RHTO_05715 (Protein arginine N-methyltransferase 1), Rhodotorula toruloides [M7WLS9]

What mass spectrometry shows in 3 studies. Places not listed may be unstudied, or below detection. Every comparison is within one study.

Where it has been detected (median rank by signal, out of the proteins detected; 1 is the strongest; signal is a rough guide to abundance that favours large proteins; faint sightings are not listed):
cultured cells: no. 630 of 2800 (3 studies, 520 to 640)

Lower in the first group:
Rhodotorula toruloides cells grown on xylose in batch bioreactors; 120 h stationary phase vs 48 h exponential phase: 2.3× (n=3)
Rhodotorula toruloides cells grown on xylose in batch bioreactors; 168 h late stationary phase vs 48 h exponential phase: 2.4× (n=3)